# TG 18:2_18:1_16:2

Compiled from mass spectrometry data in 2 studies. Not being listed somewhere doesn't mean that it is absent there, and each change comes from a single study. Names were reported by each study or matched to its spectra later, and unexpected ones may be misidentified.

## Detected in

- blood plasma (Homo sapiens)  1 study
- lung (Mus musculus)  1 study
- lung (Mus musculus with Mycobacterium tuberculosis)  1 study

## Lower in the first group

- 12 weeks after Mycobacterium tuberculosis infection vs uninfected [lung of adult female BALB/c mice]: 2.1× (n=5)